## Proteins in nuclear-enriched fractions of human HDMB03 medulloblastoma cells (rows 1–269 of 2158)

HDMB03 is a cell line derived from Group 3 medulloblastoma, a childhood brain tumour. These cells were studied with and without knockdown of SMARCA4, the ATPase subunit of the SWI/SNF chromatin-remodelling complex, which is often mutated in medulloblastoma. Nuclei were enriched by swelling cells in hypotonic buffer and then extracting with hypertonic buffer, and the enriched fractions from both knockdown and control cells are pooled here.

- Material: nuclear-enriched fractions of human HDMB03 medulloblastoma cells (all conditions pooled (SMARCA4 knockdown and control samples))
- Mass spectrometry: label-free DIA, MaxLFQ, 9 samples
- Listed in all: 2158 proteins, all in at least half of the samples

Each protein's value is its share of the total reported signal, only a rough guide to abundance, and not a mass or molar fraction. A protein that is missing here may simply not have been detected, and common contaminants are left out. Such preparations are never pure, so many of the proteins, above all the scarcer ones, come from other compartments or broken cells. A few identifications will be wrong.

10 kDa heat shock protein, mitochondrial (HSPE1): 3.8%, annotated in: mitochondrion; 60 kDa heat shock protein, mitochondrial (HSPD1): 3.5%, annotated in: mitochondrion; Elongation factor 1-alpha 1 (EEF1A1): 2.1%, annotated in: cytoplasm and nucleus; Actin, cytoplasmic 2 (ACTG1): 2%, annotated in: cytoplasm and cytoskeleton; Peptidyl-prolyl cis-trans isomerase A (PPIA): 1.4%, annotated in: cytoplasm and secreted; Ubiquitin-ribosomal protein eS31 fusion protein (RPS27A): 1.3%, annotated in: cytoplasm and nucleus; Malate dehydrogenase, mitochondrial (MDH2): 1.1%, annotated in: mitochondrion; High mobility group protein B1 (HMGB1): 1%, annotated in: nucleus and chromosome; Peroxiredoxin-1 (PRDX1): 0.94%, annotated in: cytoplasm and melanosome; Tubulin alpha-1A chain (TUBA1A): 0.87%, annotated in: cytoplasm and cytoskeleton; Tubulin beta-4B chain (TUBB4B): 0.87%, annotated in: cytoplasm and cytoskeleton; Heat shock protein HSP 90-alpha (HSP90AA1): 0.85%, annotated in: nucleus and cytoplasm; Glyceraldehyde-3-phosphate dehydrogenase (GAPDH): 0.85%, annotated in: cytoplasm and cytosol; Pyruvate kinase PKM (PKM): 0.84%, annotated in: cytoplasm and nucleus; Alpha-enolase (ENO1): 0.83%, annotated in: cytoplasm and cell membrane; Heterogeneous nuclear ribonucleoprotein K (HNRNPK): 0.74%, annotated in: cytoplasm and nucleus; Macrophage migration inhibitory factor (MIF): 0.71%, annotated in: secreted and cytoplasm; Small ubiquitin-related modifier 2 (SUMO2): 0.7%, annotated in: nucleus and pml body; Heat shock protein HSP 90-beta (HSP90AB1): 0.7%, annotated in: cytoplasm and melanosome; Heat shock cognate 71 kDa protein (HSPA8): 0.67%, annotated in: cytoplasm and melanosome; Tubulin alpha-4A chain (TUBA4A): 0.66%, annotated in: cytoplasm and cytoskeleton; Heterogeneous nuclear ribonucleoprotein D0 (HNRNPD): 0.62%, annotated in: nucleus and cytoplasm; Tubulin beta-2A chain (TUBB2A): 0.59%, annotated in: cytoplasm and cytoskeleton; Heterogeneous nuclear ribonucleoproteins A2/B1 (HNRNPA2B1): 0.59%, annotated in: nucleus and nucleoplasm; High mobility group protein B2 (HMGB2): 0.56%, annotated in: nucleus and chromosome; Prothymosin alpha (PTMA): 0.56%, annotated in: nucleus; Splicing factor, proline- and glutamine-rich (SFPQ): 0.52%, annotated in: nucleus and cytoplasm.
Cofilin-1 (CFL1): 0.51%, annotated in: nucleus and cytoplasm; L-lactate dehydrogenase B chain (LDHB): 0.5%, annotated in: cytoplasm and mitochondrion; Stress-70 protein, mitochondrial (HSPA9): 0.49%, annotated in: mitochondrion and nucleus; GTP-binding nuclear protein Ran (RAN): 0.48%, annotated in: nucleus and cytoplasm; Stathmin (STMN1): 0.47%, annotated in: cytoplasm and cytoskeleton; Thioredoxin-dependent peroxide reductase, mitochondrial (PRDX3): 0.45%, annotated in: mitochondrion and cytoplasm; Triosephosphate isomerase (TPI1): 0.45%, annotated in: cytoplasm; Elongation factor 1-beta (EEF1B2): 0.44%; Heterogeneous nuclear ribonucleoproteins C1/C2 (HNRNPC): 0.41%, annotated in: nucleus; Complement component 1 Q subcomponent-binding protein, mitochondrial (C1QBP): 0.41%, annotated in: mitochondrion and nucleus; Poly(rC)-binding protein 1 (PCBP1): 0.39%, annotated in: nucleus and cytoplasm; L-lactate dehydrogenase A chain (LDHA): 0.38%, annotated in: cytoplasm; Tubulin beta chain (TUBB): 0.37%, annotated in: cytoplasm and cytoskeleton; Malate dehydrogenase, cytoplasmic (MDH1): 0.36%, annotated in: cytoplasm and cytosol; Glutathione S-transferase P (GSTP1): 0.36%, annotated in: cytoplasm and mitochondrion; Nucleoside diphosphate kinase A (NME1): 0.36%, annotated in: cytoplasm and nucleus; Fructose-bisphosphate aldolase A (ALDOA): 0.35%, annotated in: cytoplasm and myofibril; Protein SET (SET): 0.33%, annotated in: cytoplasm and cytosol; Pyrroline-5-carboxylate reductase 1, mitochondrial (PYCR1): 0.33%, annotated in: mitochondrion; Nucleolin (NCL): 0.33%, annotated in: nucleus and nucleolus; Heat shock 70 kDa protein 1A (HSPA1A): 0.32%, annotated in: cytoplasm and nucleus; Phosphoglycerate kinase 1 (PGK1): 0.31%, annotated in: cytoplasm and cytosol; Probable ATP-dependent RNA helicase DDX5 (DDX5): 0.3%, annotated in: nucleus and nucleolus; Elongation factor Tu, mitochondrial (TUFM): 0.3%, annotated in: mitochondrion; Heterogeneous nuclear ribonucleoprotein H (HNRNPH1): 0.3%, annotated in: nucleus and nucleoplasm; Heterogeneous nuclear ribonucleoprotein M (HNRNPM): 0.3%, annotated in: nucleus and nucleolus; Ubiquitin carboxyl-terminal hydrolase isozyme L1 (UCHL1): 0.29%, annotated in: cytoplasm and endoplasmic reticulum.
Elongation factor 1-gamma (EEF1G): 0.29%; Serine hydroxymethyltransferase, mitochondrial (SHMT2): 0.29%, annotated in: mitochondrion and cytoplasm; Serine/arginine-rich splicing factor 7 (SRSF7): 0.29%, annotated in: nucleus and cytoplasm; Citrate synthase, mitochondrial (CS): 0.28%, annotated in: mitochondrion; Calmodulin-1 (CALM1): 0.27%, annotated in: cytoplasm and cytoskeleton; Heterogeneous nuclear ribonucleoprotein A1 (HNRNPA1): 0.26%, annotated in: nucleus and cytoplasm; Non-POU domain-containing octamer-binding protein (NONO): 0.26%, annotated in: nucleus and nucleolus; Heterogeneous nuclear ribonucleoprotein U (HNRNPU): 0.26%, annotated in: nucleus and chromosome; Far upstream element-binding protein 1 (FUBP1): 0.25%, annotated in: nucleus; Calreticulin (CALR): 0.25%, annotated in: endoplasmic reticulum and cytoplasm; 14-3-3 protein epsilon (YWHAE): 0.25%, annotated in: nucleus and cytoplasm; Fumarate hydratase, mitochondrial (FH): 0.25%, annotated in: mitochondrion and cytoplasm; Prostaglandin E synthase 3 (PTGES3): 0.24%, annotated in: cytoplasm; U1 small nuclear ribonucleoprotein A (SNRPA): 0.24%, annotated in: nucleus; Small nuclear ribonucleoprotein Sm D3 (SNRPD3): 0.24%, annotated in: cytoplasm and cytosol; Poly [ADP-ribose] polymerase 1 (PARP1): 0.23%, annotated in: chromosome and nucleus; Histone H2B type 1-K (H2BC12): 0.23%, annotated in: nucleus and chromosome; Poly(rC)-binding protein 2 (PCBP2): 0.23%, annotated in: nucleus and cytoplasm; Profilin-1 (PFN1): 0.22%, annotated in: cytoplasm and cytoskeleton; Enhancer of rudimentary homolog (ERH): 0.21%, annotated in: nucleus; Cytochrome c (CYCS): 0.21%, annotated in: mitochondrion; Far upstream element-binding protein 2 (KHSRP): 0.2%, annotated in: nucleus and cytoplasm; Phosphatidylethanolamine-binding protein 1 (PEBP1): 0.2%, annotated in: cytoplasm; U1 small nuclear ribonucleoprotein C (SNRPC): 0.19%, annotated in: nucleus; Aldehyde dehydrogenase, mitochondrial (ALDH2): 0.19%, annotated in: mitochondrion; Aspartate aminotransferase, mitochondrial (GOT2): 0.19%, annotated in: mitochondrion and cell membrane; Nucleolar RNA helicase 2 (DDX21): 0.19%, annotated in: nucleus and nucleolus.
Nucleoside diphosphate kinase B (NME2): 0.19%, annotated in: cytoplasm and cell projection; SRA stem-loop-interacting RNA-binding protein, mitochondrial (SLIRP): 0.19%, annotated in: mitochondrion and nucleus; Acidic leucine-rich nuclear phosphoprotein 32 family member A (ANP32A): 0.18%, annotated in: nucleus and cytoplasm; Histone H2A type 1-B/E (H2AC4): 0.18%, annotated in: nucleus and chromosome; Large ribosomal subunit protein bL12m (MRPL12): 0.18%, annotated in: mitochondrion; Serine/arginine-rich splicing factor 3 (SRSF3): 0.18%, annotated in: nucleus and cytoplasm; Eukaryotic translation initiation factor 4H (EIF4H): 0.18%, annotated in: cytoplasm and perinuclear region; Rho GDP-dissociation inhibitor 1 (ARHGDIA): 0.18%, annotated in: cytoplasm; Ran-specific GTPase-activating protein (RANBP1): 0.17%; Peroxiredoxin-6 (PRDX6): 0.17%, annotated in: cytoplasm and lysosome; DNA repair nuclease/redox regulator APEX1 (APEX1): 0.17%, annotated in: nucleus and nucleolus; Heat shock protein 75 kDa, mitochondrial (TRAP1): 0.17%, annotated in: mitochondrion; Hepatoma-derived growth factor (HDGF): 0.17%, annotated in: nucleus and cytoplasm; Creatine kinase U-type, mitochondrial (CKMT1A): 0.17%, annotated in: mitochondrion; Nucleophosmin (NPM1): 0.17%, annotated in: nucleus and nucleolus; Proliferation-associated protein 2G4 (PA2G4): 0.17%, annotated in: cytoplasm and nucleus; DNA fragmentation factor subunit alpha (DFFA): 0.17%, annotated in: cytoplasm; Hydroxyacyl-coenzyme A dehydrogenase, mitochondrial (HADH): 0.17%, annotated in: mitochondrion; Transketolase (TKT): 0.16%; Polypyrimidine tract-binding protein 1 (PTBP1): 0.16%, annotated in: nucleus; Matrin-3 (MATR3): 0.16%, annotated in: nucleus; Peptidyl-prolyl cis-trans isomerase F, mitochondrial (PPIF): 0.16%, annotated in: mitochondrion; RNA-binding protein FUS (FUS): 0.16%, annotated in: nucleus; Serine/arginine-rich splicing factor 1 (SRSF1): 0.16%, annotated in: cytoplasm and nucleus; Large ribosomal subunit protein P1 (RPLP1): 0.16%; Large ribosomal subunit protein P2 (RPLP2): 0.16%; Methionine--tRNA ligase, mitochondrial (MARS2): 0.16%, annotated in: mitochondrion.
Serine/arginine-rich splicing factor 2 (SRSF2): 0.16%, annotated in: nucleus and nucleoplasm; Protein RCC2 (RCC2): 0.16%, annotated in: nucleus and nucleolus; General transcription factor II-I (GTF2I): 0.16%, annotated in: cytoplasm and nucleus; ATP-dependent RNA helicase DDX39A (DDX39A): 0.16%, annotated in: nucleus and cytoplasm; Superoxide dismutase [Cu-Zn] (SOD1): 0.16%, annotated in: cytoplasm and nucleus; Heterogeneous nuclear ribonucleoprotein L (HNRNPL): 0.16%, annotated in: nucleus and nucleoplasm; Eukaryotic translation initiation factor 5A-1 (EIF5A): 0.16%, annotated in: cytoplasm and nucleus; Phosphoglycerate mutase 1 (PGAM1): 0.16%; Flap endonuclease 1 (FEN1): 0.16%, annotated in: nucleus and nucleolus; Single-stranded DNA-binding protein, mitochondrial (SSBP1): 0.15%, annotated in: mitochondrion; Eukaryotic initiation factor 4A-I (EIF4A1): 0.15%, annotated in: cytoplasm and perinuclear region; Actin, cytoplasmic 1 (ACTB): 0.15%, annotated in: cytoplasm and cytoskeleton; RNA-binding motif protein, X chromosome (RBMX): 0.15%, annotated in: nucleus; Tropomyosin alpha-4 chain (TPM4): 0.15%, annotated in: cytoplasm and cytoskeleton; Thioredoxin (TXN): 0.15%, annotated in: nucleus and cytoplasm; Heterogeneous nuclear ribonucleoprotein Q (SYNCRIP): 0.15%, annotated in: cytoplasm and microsome; Small nuclear ribonucleoprotein Sm D2 (SNRPD2): 0.15%, annotated in: cytoplasm and cytosol; Pyruvate dehydrogenase E1 component subunit alpha, somatic form, mitochondrial (PDHA1): 0.15%, annotated in: mitochondrion; Elongation factor 2 (EEF2): 0.14%, annotated in: cytoplasm and nucleus; KH domain-containing, RNA-binding, signal transduction-associated protein 1 (KHDRBS1): 0.14%, annotated in: nucleus and cytoplasm; Histone H4 (H4C1): 0.14%, annotated in: nucleus and chromosome; Histone-binding protein RBBP4 (RBBP4): 0.14%, annotated in: nucleus and chromosome; Ezrin (EZR): 0.14%, annotated in: apical cell membrane and cell projection; Septin-2 (SEPTIN2): 0.13%, annotated in: cytoplasm and cytoskeleton; Splicing factor U2AF 65 kDa subunit (U2AF2): 0.13%, annotated in: nucleus; Parkinson disease protein 7 (PARK7): 0.13%, annotated in: cell membrane and cytoplasm; Small nuclear ribonucleoprotein-associated proteins B and B' (SNRPB): 0.13%, annotated in: cytoplasm and cytosol.
Endoplasmin (HSP90B1): 0.13%, annotated in: endoplasmic reticulum and sarcoplasmic reticulum lumen; High mobility group protein B3 (HMGB3): 0.13%, annotated in: nucleus and chromosome; Peroxiredoxin-5, mitochondrial (PRDX5): 0.13%, annotated in: mitochondrion and cytoplasm; Proliferating cell nuclear antigen (PCNA): 0.13%, annotated in: nucleus; 14-3-3 protein zeta/delta (YWHAZ): 0.13%, annotated in: cytoplasm and melanosome; ATP synthase F(1) complex subunit alpha, mitochondrial (ATP5F1A): 0.13%, annotated in: mitochondrion and cell membrane; Endoplasmic reticulum chaperone BiP (HSPA5): 0.13%, annotated in: endoplasmic reticulum and melanosome; Leucine-rich PPR motif-containing protein, mitochondrial (LRPPRC): 0.13%, annotated in: mitochondrion and nucleus; Histone H1.4 (H1-4): 0.12%, annotated in: nucleus and chromosome; Splicing factor U2AF 35 kDa subunit (U2AF1): 0.12%, annotated in: nucleus; Ubiquitin-conjugating enzyme E2 N (UBE2N): 0.12%, annotated in: nucleus and cytoplasm; ATP synthase F(1) complex subunit beta, mitochondrial (ATP5F1B): 0.12%, annotated in: mitochondrion; Heat shock protein beta-1 (HSPB1): 0.12%, annotated in: cytoplasm and nucleus; Heterogeneous nuclear ribonucleoprotein R (HNRNPR): 0.12%, annotated in: nucleus and microsome; Bifunctional methylenetetrahydrofolate dehydrogenase/cyclohydrolase, mitochondrial (MTHFD2): 0.12%, annotated in: mitochondrion; Heterogeneous nuclear ribonucleoprotein A3 (HNRNPA3): 0.12%, annotated in: nucleus; Activated RNA polymerase II transcriptional coactivator p15 (SUB1): 0.12%, annotated in: nucleus; U1 small nuclear ribonucleoprotein 70 kDa (SNRNP70): 0.12%, annotated in: nucleus and nucleoplasm; Reticulocalbin-1 (RCN1): 0.12%, annotated in: endoplasmic reticulum; Protein disulfide-isomerase A6 (PDIA6): 0.12%, annotated in: endoplasmic reticulum and cell membrane; T-complex protein 1 subunit gamma (CCT3): 0.12%, annotated in: cytoplasm; Peptidyl-prolyl cis-trans isomerase B (PPIB): 0.12%, annotated in: virion and endoplasmic reticulum; Acidic leucine-rich nuclear phosphoprotein 32 family member B (ANP32B): 0.11%, annotated in: nucleus and cytoplasm; Bifunctional phosphoribosylaminoimidazole carboxylase/phosphoribosylaminoimidazole succinocarboxamide synthetase (PAICS): 0.11%; Superoxide dismutase [Mn], mitochondrial (SOD2): 0.11%, annotated in: mitochondrion; Elongation factor 1-delta (EEF1D): 0.11%, annotated in: nucleus; THO complex subunit 4 (ALYREF): 0.11%, annotated in: nucleus and cytoplasm.
Calcyclin-binding protein (CACYBP): 0.11%, annotated in: nucleus and cytoplasm; Probable ATP-dependent RNA helicase DDX17 (DDX17): 0.11%, annotated in: nucleus and nucleolus; Small ribosomal subunit protein uS2 (RPSA): 0.11%, annotated in: cell membrane and cytoplasm; Cleavage and polyadenylation specificity factor subunit 5 (NUDT21): 0.11%, annotated in: nucleus and cytoplasm; Non-selective voltage-gated ion channel VDAC1 (VDAC1): 0.11%, annotated in: mitochondrion and cell membrane; Septin-11 (SEPTIN11): 0.11%, annotated in: cytoplasm and cytoskeleton; Heterogeneous nuclear ribonucleoprotein A0 (HNRNPA0): 0.11%, annotated in: nucleus; Acetyl-CoA acetyltransferase, mitochondrial (ACAT1): 0.11%, annotated in: mitochondrion; Nascent polypeptide-associated complex subunit alpha, muscle-specific form (NACA): 0.11%, annotated in: cytoplasm and nucleus; Heterogeneous nuclear ribonucleoprotein H3 (HNRNPH3): 0.11%, annotated in: nucleus; Small nuclear ribonucleoprotein F (SNRPF): 0.11%, annotated in: cytoplasm and cytosol; Succinate--CoA ligase [ADP/GDP-forming] subunit alpha, mitochondrial (SUCLG1): 0.1%, annotated in: mitochondrion; GrpE protein homolog 1, mitochondrial (GRPEL1): 0.1%, annotated in: mitochondrion; 3-hydroxyacyl-CoA dehydrogenase type-2 (HSD17B10): 0.1%, annotated in: mitochondrion; Delta-1-pyrroline-5-carboxylate synthase (ALDH18A1): 0.1%, annotated in: mitochondrion; Stress-induced-phosphoprotein 1 (STIP1): 0.1%, annotated in: cytoplasm and nucleus; T-complex protein 1 subunit delta (CCT4): 0.1%, annotated in: cytoplasm and melanosome; Non-selective voltage-gated ion channel VDAC2 (VDAC2): 0.1%, annotated in: mitochondrion and membrane; Vimentin (VIM): 0.1%, annotated in: cytoplasm and cytoskeleton; Heterogeneous nuclear ribonucleoprotein F (HNRNPF): 0.1%, annotated in: nucleus and nucleoplasm; Microtubule-associated protein 1B (MAP1B): 0.1%, annotated in: cytoplasm and cytoskeleton; Septin-9 (SEPTIN9): 0.099%, annotated in: cytoplasm and cytoskeleton; Small nuclear ribonucleoprotein Sm D1 (SNRPD1): 0.099%, annotated in: cytoplasm and cytosol; T-complex protein 1 subunit theta (CCT8): 0.099%, annotated in: cytoplasm and cytoskeleton; Pre-mRNA-processing factor 19 (PRPF19): 0.098%, annotated in: nucleus and nucleoplasm; X-ray repair cross-complementing protein 5 (XRCC5): 0.097%, annotated in: nucleus and nucleolus; T-complex protein 1 subunit beta (CCT2): 0.097%, annotated in: cytoplasm.
Adenosylhomocysteinase (AHCY): 0.097%, annotated in: cytoplasm and melanosome; Septin-7 (SEPTIN7): 0.092%, annotated in: cytoplasm and chromosome; Trifunctional enzyme subunit alpha, mitochondrial (HADHA): 0.092%, annotated in: mitochondrion; Adenylate kinase 2, mitochondrial (AK2): 0.092%, annotated in: mitochondrion; Small ribosomal subunit protein uS11 (RPS14): 0.091%, annotated in: cytoplasm and nucleus; T-complex protein 1 subunit epsilon (CCT5): 0.091%, annotated in: cytoplasm and cytoskeleton; Large ribosomal subunit protein uL23 (RPL23A): 0.091%, annotated in: cytoplasm and nucleus; Transcription intermediary factor 1-beta (TRIM28): 0.091%, annotated in: nucleus; Glycine cleavage system H protein, mitochondrial (GCSH): 0.09%, annotated in: mitochondrion; Poly(U)-binding-splicing factor PUF60 (PUF60): 0.09%, annotated in: nucleus; Small ribosomal subunit protein eS8 (RPS8): 0.089%, annotated in: cytoplasm and membrane; Glutamate dehydrogenase 1, mitochondrial (GLUD1): 0.089%, annotated in: mitochondrion and endoplasmic reticulum; N-alpha-acetyltransferase 10 (NAA10): 0.089%, annotated in: cytoplasm and nucleus; Valine--tRNA ligase (VARS1): 0.089%; Phosphoenolpyruvate carboxykinase [GTP], mitochondrial (PCK2): 0.089%, annotated in: mitochondrion; Protein disulfide-isomerase A3 (PDIA3): 0.089%, annotated in: endoplasmic reticulum and melanosome; Proteasome subunit beta type-2 (PSMB2): 0.088%, annotated in: cytoplasm and nucleus; Jupiter microtubule associated homolog 1 (JPT1): 0.086%, annotated in: nucleus and cytoplasm; Inorganic pyrophosphatase (PPA1): 0.086%, annotated in: cytoplasm; Transitional endoplasmic reticulum ATPase (VCP): 0.086%, annotated in: cytoplasm and cytosol; Dihydrolipoyl dehydrogenase, mitochondrial (DLD): 0.086%, annotated in: mitochondrion and nucleus; Acyl-CoA-binding protein (DBI): 0.086%, annotated in: endoplasmic reticulum and Golgi; BUB3-interacting and GLEBS motif-containing protein ZNF207 (ZNF207): 0.085%, annotated in: nucleus and chromosome; Aconitate hydratase, mitochondrial (ACO2): 0.085%, annotated in: mitochondrion; Mitotic checkpoint protein BUB3 (BUB3): 0.085%, annotated in: nucleus and chromosome; 4-hydroxyphenylpyruvate dioxygenase-like protein (HPDL): 0.084%, annotated in: mitochondrion; Peptidyl-prolyl cis-trans isomerase FKBP4 (FKBP4): 0.084%, annotated in: cytoplasm and cytosol.
14-3-3 protein gamma (YWHAG): 0.084%, annotated in: cytoplasm and cytosol; Lactoylglutathione lyase (GLO1): 0.083%; T-complex protein 1 subunit zeta (CCT6A): 0.083%, annotated in: cytoplasm; Heat shock 70 kDa protein 4 (HSPA4): 0.083%, annotated in: cytoplasm; Serine/arginine-rich splicing factor 6 (SRSF6): 0.082%, annotated in: nucleus; Serine/arginine-rich splicing factor 10 (SRSF10): 0.082%, annotated in: nucleus and cytoplasm; Dynein light chain 1, cytoplasmic (DYNLL1): 0.081%, annotated in: cytoplasm and cytoskeleton; Splicing factor 3A subunit 1 (SF3A1): 0.08%, annotated in: nucleus; T-complex protein 1 subunit eta (CCT7): 0.079%, annotated in: cytoplasm; Enoyl-CoA delta isomerase 2 (ECI2): 0.079%, annotated in: mitochondrion and peroxisome; Nuclear ubiquitous casein and cyclin-dependent kinase substrate 1 (NUCKS1): 0.079%, annotated in: nucleus and chromosome; Lamina-associated polypeptide 2, isoform alpha (TMPO): 0.079%, annotated in: nucleus and chromosome; Interferon regulatory factor 2-binding protein 2 (IRF2BP2): 0.079%, annotated in: cytoplasm and nucleus; Lupus La protein (SSB): 0.078%, annotated in: nucleus; Regulator of chromosome condensation (RCC1): 0.078%, annotated in: nucleus and chromosome; Sorbitol dehydrogenase (SORD): 0.078%, annotated in: mitochondrion and cell projection; Small ribosomal subunit protein RACK1 (RACK1): 0.076%, annotated in: cell membrane and cytoplasm; Protein disulfide-isomerase (P4HB): 0.075%, annotated in: endoplasmic reticulum and melanosome; SUMO-conjugating enzyme UBC9 (UBE2I): 0.075%, annotated in: nucleus and cytoplasm; Pyruvate dehydrogenase E1 component subunit beta, mitochondrial (PDHB): 0.075%, annotated in: mitochondrion; X-ray repair cross-complementing protein 6 (XRCC6): 0.075%, annotated in: nucleus and chromosome; Small ribosomal subunit protein eS6 (RPS6): 0.075%, annotated in: cytoplasm and nucleus; ADP/ATP translocase 2 (SLC25A5): 0.075%, annotated in: mitochondrion and membrane; Large ribosomal subunit protein uL11 (RPL12): 0.074%, annotated in: cytoplasm; Microtubule-associated protein 4 (MAP4): 0.074%, annotated in: cytoplasm and cytoskeleton; Fatty acid synthase (FASN): 0.074%, annotated in: cytoplasm and melanosome; Proteasome subunit alpha type-4 (PSMA4): 0.073%, annotated in: cytoplasm and nucleus.
Haloacid dehalogenase-like hydrolase domain-containing 5 (HDHD5): 0.072%; Putative glutamine amidotransferase-like class 1 domain-containing protein 3B, mitochondrial (GATD3B): 0.072%; SAP domain-containing ribonucleoprotein (SARNP): 0.071%, annotated in: nucleus; Apoptosis inhibitor 5 (API5): 0.071%, annotated in: nucleus and cytoplasm; Peroxiredoxin-2 (PRDX2): 0.071%, annotated in: cytoplasm; Electron transfer flavoprotein subunit alpha, mitochondrial (ETFA): 0.071%, annotated in: mitochondrion; Interleukin enhancer-binding factor 2 (ILF2): 0.071%, annotated in: nucleus and nucleolus; Eukaryotic translation initiation factor 2 subunit 3 (EIF2S3): 0.071%, annotated in: cytoplasm and cytosol; Ubiquitin-conjugating enzyme E2 L3 (UBE2L3): 0.07%, annotated in: nucleus and cytoplasm; Large ribosomal subunit protein uL15 (RPL27A): 0.07%, annotated in: cytoplasm; Small ribosomal subunit protein eS28 (RPS28): 0.07%, annotated in: cytoplasm and cytosol; RNA-binding protein EWS (EWSR1): 0.07%, annotated in: nucleus and cytoplasm; Paraspeckle component 1 (PSPC1): 0.07%, annotated in: nucleus and nucleolus; Protein disulfide-isomerase A4 (PDIA4): 0.069%, annotated in: endoplasmic reticulum and melanosome; Barrier-to-autointegration factor (BANF1): 0.069%, annotated in: nucleus and chromosome; Dihydrolipoyllysine-residue succinyltransferase component of 2-oxoglutarate dehydrogenase complex, mitochondrial (DLST): 0.069%, annotated in: mitochondrion and nucleus; Splicing factor 3B subunit 3 (SF3B3): 0.069%, annotated in: nucleus; Signal recognition particle 9 kDa protein (SRP9): 0.068%, annotated in: cytoplasm; Small ribosomal subunit protein eS12 (RPS12): 0.068%, annotated in: cytoplasm and nucleus; Histone H3.3 (H3-3A): 0.067%, annotated in: nucleus and chromosome; Microtubule-associated protein RP/EB family member 1 (MAPRE1): 0.067%, annotated in: cytoplasm and cytoskeleton; Small nuclear ribonucleoprotein E (SNRPE): 0.067%, annotated in: cytoplasm and cytosol; Splicing factor 1 (SF1): 0.067%, annotated in: nucleus; NAD-dependent malic enzyme, mitochondrial (ME2): 0.066%, annotated in: mitochondrion; Aldehyde dehydrogenase X, mitochondrial (ALDH1B1): 0.066%, annotated in: mitochondrion; RNA-binding protein 4 (RBM4): 0.066%, annotated in: nucleus and nucleolus.

The mitochondrial chaperonins HSPE1 and HSPD1, glycolytic enzymes, tubulins and translation factors rank highest, so this enrichment carries a large share of cytoplasmic and mitochondrial material. Nuclear proteins such as HMGB1, HMGB2, several hnRNPs, SFPQ, RAN and nucleolin are also prominent. The list is best read as a crude nuclear fraction, not as pure nuclei.